Title: Protein content of wild-type Mycoplasma gallisepticum S6 cells in culture (1 to 198 of 596)

Untransformed Mycoplasma gallisepticum strain S6, a wall-less, genome-reduced bacterial pathogen of poultry, was grown in rich liquid medium with horse serum and yeast extract. Whole cells were lysed and their proteins measured by label-free mass spectrometry. These cells were the unmodified reference for a study of CRISPR interference and WhiA transcription factor manipulation.

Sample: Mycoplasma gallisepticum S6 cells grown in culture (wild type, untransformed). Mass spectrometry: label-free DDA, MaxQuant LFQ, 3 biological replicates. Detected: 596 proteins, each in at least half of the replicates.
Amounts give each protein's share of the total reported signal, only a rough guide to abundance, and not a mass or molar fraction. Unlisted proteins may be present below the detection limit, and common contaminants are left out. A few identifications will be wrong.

Elongation factor Tu (tuf): 2.9%; Glyceraldehyde-3-phosphate dehydrogenase (gapd): 2.2%; Lipoprotein (GCW_00170): 2.1%; Chaperone protein DnaK (dnaK): 2%; PDxFFG protein (GCW_02965): 1.8%; Dihydrolipoamide acetyltransferase component of pyruvate dehydrogenase complex (aceF): 1.7%; NADH oxidase (GCW_02755): 1.6%; Peptidase M17 (pepA): 1.6%; Pyruvate dehydrogenase E1 subunit beta (acoB): 1.6%; Enolase (eno): 1.4%; Pyruvate dehydrogenase E1 component subunit alpha (acoA): 1.4%; Lactate dehydrogenase (ldh): 1.4%; ClpB chaperone (clpB): 1.3%; VlhA.3.03 variable lipoprotein family protein (GCW_03350): 1.3%; Peptide ABC transporter substrate-bindingprotein (oppA): 1.3%; Cytadherence high molecular weight protein 1 (GCW_03135): 1.3%; Cytadherence protein A (crmA): 1.3%; PTS sugar transporter (ptsG_1): 1.2%; 60 kDa chaperonin (groEL): 1.1%; Multidrug ABC transporter ATP-binding protein (GCW_01625): 1.1%; Triosephosphate isomerase (tpiA): 1.1%; EAGR-box protein, DnaJ-like protein, may be involved in terminal organelle assembly (topJ): 1.1%; Ribonucleoside-diphosphate reductase (nrdF): 1.1%; Elongation factor Ts (tsf): 1.1%; Phosphotransacetylase (eutD): 1%; DNA-directed RNA polymerase subunit alpha (rpoA): 0.95%; Lipoprotein (GCW_03045): 0.94%.
Fructose-bisphosphate aldolase (fba): 0.92%; Adhesin (gapA): 0.89%; DNA-directed RNA polymerase subunit beta (rpoC): 0.88%; DNA-directed RNA polymerase subunit beta (rpoB): 0.86%; Phosphoglycerate kinase (pgk): 0.85%; Acetate kinase (ackA): 0.81%; Lon protease (lon): 0.8%; Trigger factor (tig): 0.77%; Pyruvate kinase (pykF): 0.74%; DUF3713 domain-containing protein (GCW_03165): 0.67%; Trigger-factor-like protein, SurA N-terminal domain (GCW_01010): 0.65%; Elongation factor G (fusA): 0.64%; Phosphoenolpyruvate-protein phosphotransferase (ptsA): 0.61%; 50S ribosomal protein L1 (rplA): 0.59%; Peroxyredoxin osmC-like protein (osmC_2): 0.58%; 2,3-bisphosphoglycerate-independent phosphoglycerate mutase (gpmI): 0.57%; Lipoprotein (GCW_03170): 0.57%; Cytadherence high molecular weight protein 2 (hlp2): 0.57%; Fibronectin-binding protein (plpA): 0.54%; Multidrug ABC transporter permease (GCW_01630): 0.54%; 50S ribosomal protein L4 (rplD): 0.5%; Phospholipid-binding protein (GCW_02495): 0.5%; Organic hydroperoxide resistance protein (osmC): 0.49%; Ribonucleoside-diphosphate reductase (nrdA): 0.49%; ATP-dependent zinc metalloprotease FtsH (ftsH): 0.49%; FMN-dependent NADH-azoreductase (azoR): 0.46%; 30S ribosomal protein S2 (rpsB): 0.45%.
Cytadherence high molecular weight protein 3 (hlp3): 0.45%; Lipoprotein (GCW_02930): 0.45%; Peptide ABC transporter ATP-binding protein (dppD): 0.44%; Molecular chaperone DnaJ (dnaJ_6): 0.43%; Inorganic pyrophosphatase (ppa): 0.42%; 50S ribosomal protein L5 (rplE): 0.41%; VlhA.1.01 variable lipoprotein family protein (GCW_01940): 0.4%; 50S ribosomal protein L6 (rplF): 0.4%; Threonine--tRNA ligase (thrS): 0.39%; Ribosome-recycling factor (frr): 0.39%; 30S ribosomal protein S5 (rpsE): 0.38%; VlhA.2.01 variable lipoprotein family protein (vlhA.2.01): 0.38%; Isoleucine--tRNA ligase (ileS): 0.37%; Glucose-6-phosphate isomerase (pgi): 0.36%; Glutamate--tRNA ligase (gltX): 0.36%; Methionine--tRNA ligase (metG_2): 0.35%; 30S ribosomal protein S4 (rpsD): 0.34%; 50S ribosomal protein L22 (rplV): 0.34%; VlhA.3.03 variable lipoprotein family protein (GCW_01145): 0.33%; Glutamine amidotransferase (GCW_00905): 0.33%; Cytadherence-associated protein (GCW_01845): 0.33%; Thioredoxin (trxA_2): 0.33%; 50S ribosomal protein L11 (rplK): 0.32%; Bmp domain-containing protein (GCW_03380): 0.31%; Transcription termination/antitermination protein NusA (nusA): 0.31%; 30S ribosomal protein S7 (rpsG): 0.3%; Dihydrolipoyl dehydrogenase (lpd): 0.3%.
50S ribosomal protein L9 (rplI): 0.3%; 50S ribosomal protein L3 (rplC): 0.29%; Chromosome segregation ATPase Smc (GCW_01885): 0.29%; 50S ribosomal protein L7/L12 (rplL): 0.28%; 50S ribosomal protein L18 (rplR): 0.28%; Lipoprotein_10 domain-containing protein (GCW_00640): 0.28%; 50S ribosomal protein L23 (rplW): 0.28%; Lysine--tRNA ligase (lysS): 0.27%; Aminopeptidase (pepC_1): 0.27%; DNA gyrase subunit B (gyrB): 0.27%; 50S ribosomal protein L29 (rpmC): 0.27%; Aminopeptidase (pepC_2): 0.26%; Ribonuclease R (rnr): 0.26%; Protein translocase subunit SecA (secA): 0.26%; Peptide ABC transporter permease (dppC): 0.26%; Lipoprotein (GCW_00850): 0.26%; Phosphocarrier protein HPr (fruB): 0.25%; Glyceraldehyde-3-phosphate dehydrogenase (putA): 0.25%; Chromosome partition protein Smc (smc): 0.25%; 30S ribosomal protein S13 (rpsM): 0.24%; DNA topoisomerase 1 (topA): 0.24%; 2,5-diketo-D-gluconic acid reductase (GCW_02500): 0.24%; Asparagine--tRNA ligase (asnC): 0.24%; DNA-directed RNA polymerase subunit delta (rpoE): 0.24%; 30S ribosomal protein S19 (rpsS): 0.23%; DNA gyrase subunit A (gyrA): 0.23%; RNA polymerase sigma factor SigA (rpoD): 0.23%.
Protein GrpE (grpE): 0.23%; 10 kDa chaperonin (groES): 0.23%; Transcription elongation factor GreA (greA): 0.23%; 50S ribosomal protein L2 (rplB): 0.22%; Alanine--tRNA ligase (alaS): 0.22%; Aldehyde dehydrogenase (GCW_04000): 0.22%; Lipoprotein (GCW_02285): 0.22%; HAD family hydrolase (GCW_01555): 0.21%; Transketolase (tktA_1): 0.21%; Uncharacterized protein (GCW_01810): 0.21%; 6-phosphofructokinase (pfkA): 0.2%; 50S ribosomal protein L17 (rplQ): 0.2%; ATP synthase subunit beta (atpD_1): 0.2%; 30S ribosomal protein S6 (rpsF): 0.2%; HAD family hydrolase (GCW_03490): 0.2%; 30S ribosomal protein S10 (rpsJ): 0.2%; ABC transporter permease (dppB): 0.2%; Phosphohexomutase/phosphomannomutase (cpsG): 0.19%; ATP synthase B/B CF(0) (GCW_01890): 0.19%; 30S ribosomal protein S15 (rpsO): 0.19%; 30S ribosomal protein S12 (rpsL): 0.19%; PD-(D/E)XK endonuclease-like domain-containing protein (GCW_01870): 0.19%; ABC transporter ATP-binding protein (sufC): 0.18%; DUF1951 domain-containing protein (GCW_00815): 0.18%; Uncharacterized protein (GCW_03400): 0.18%; Arginine deiminase (arcA_2): 0.18%; Leucine--tRNA ligase (leuS): 0.18%.
Xaa-Pro aminopeptidase (GCW_02540): 0.17%; Peptide methionine sulfoxide reductase MsrA (msrA): 0.17%; 30S ribosomal protein S3 (rpsC): 0.17%; Holo-[acyl-carrier-protein] synthase (acpS): 0.17%; 50S ribosomal protein L15 (rplO): 0.17%; 50S ribosomal protein L24 (rplX): 0.17%; Translation initiation factor IF-2 (infB): 0.17%; Deoxyribose-phosphate aldolase (deoC_2): 0.16%; Peptide deformylase (def): 0.16%; Phospholipid-binding protein (GCW_02490): 0.16%; Ferredoxin--NADP reductase (trxB_1): 0.16%; Adenylate kinase (adk): 0.16%; ATP synthase subunit alpha (atpA): 0.16%; Uncharacterized protein (GCW_01545): 0.16%; Glutamine amidotransferase (GCW_01230): 0.16%; Histone-like DNA-binding superfamily protein (hup_2): 0.16%; Uncharacterized protein (GCW_01085): 0.16%; Glycerol-3-phosphate dehydrogenase (glpO): 0.16%; 50S ribosomal protein L21 (rplU): 0.15%; sn-glycerol-3-phosphate ABC transporterATP-binding protein (ugpC): 0.15%; Hypoxanthine phosphoribosyltransferase (hpt): 0.15%; Haloacid dehalogenase (GCW_03120): 0.15%; 30S ribosomal protein S8 (rpsH): 0.15%; Dihydroxyacetone kinase, DAK2 domain fusion protein YloV (GCW_02800): 0.15%; Spermidine/putrescine import ATP-binding protein PotA (potA): 0.15%; DNA polymerase III subunit beta (dnaN): 0.14%; Uncharacterized protein (GCW_91851): 0.14%.
Cysteine--tRNA ligase (cysS): 0.14%; Dehydratase (GCW_01775): 0.14%; 50S ribosomal protein L20 (rplT): 0.14%; Ribonuclease J (rnj): 0.14%; Regulatory protein (spxA): 0.13%; Translation initiation factor IF-3 (infC): 0.13%; 50S ribosomal protein L19 (rplS): 0.13%; Lipoprotein (GCW_00875): 0.13%; PP2C-like serine/threonine protein phosphatase (ptc1): 0.13%; Aspartyl/glutamyl-tRNA(Asn/Gln) amidotransferase subunit B (gatB): 0.13%; Putative membrane protein LemA (GCW_02295): 0.12%; Histone-like DNA-binding superfamily protein (hup_1): 0.12%; 30S ribosomal protein S9 (rpsI): 0.12%; mRNA degradation ribonucleases J1/J2 (GCW_00450): 0.12%; Transcription termination/antitermination protein NusG (nusG): 0.12%; Thioredoxin reductase (trxB_2): 0.11%; UvrABC system protein A (uvrA): 0.11%; Beta-galactosidase (GCW_00715): 0.11%; Putative peptidase (DUF31) (GCW_00080): 0.11%; VlhA.1.05 variable lipoprotein family protein (GCW_02430): 0.11%; Mycoplasma hemagglutinin VlhA (vlhA): 0.11%; Lipoprotein (GCW_01450): 0.11%; Uracil phosphoribosyltransferase (upp): 0.11%; Aspartate--ammonia ligase (asnA): 0.11%; Uncharacterized protein, DegV family (degV): 0.11%; Lipoate--protein ligase (lplA): 0.11%; Peptide ABC transporter ATP-binding protein (dppF): 0.1%.
Heavy metal transporter CzcA (GCW_00510): 0.1%; Fe-S cluster assembly protein SufB (sufB): 0.1%; GntR family HTH transcriptional regulator (GCW_02645): 0.1%; Serine--tRNA ligase (serS): 0.099%; Mycoplasma lipoprotein central domain-containing protein (GCW_91421): 0.099%; Purine-nucleoside phosphorylase (deoD): 0.099%; Peptide methionine sulfoxide reductase MsrB (msrB): 0.099%; Protein NrdI (nrdI): 0.099%; Aspartate--tRNA ligase (aspS): 0.098%.

Elongation factor Tu, glycolytic enzymes such as glyceraldehyde-3-phosphate dehydrogenase, enolase and triosephosphate isomerase, pyruvate dehydrogenase subunits and the DnaK, ClpB and GroEL chaperones rank near the top, in keeping with a bacterium that relies on glycolysis for energy. Cytadherence proteins and many surface lipoproteins, including a variable VlhA hemagglutinin, are also abundant.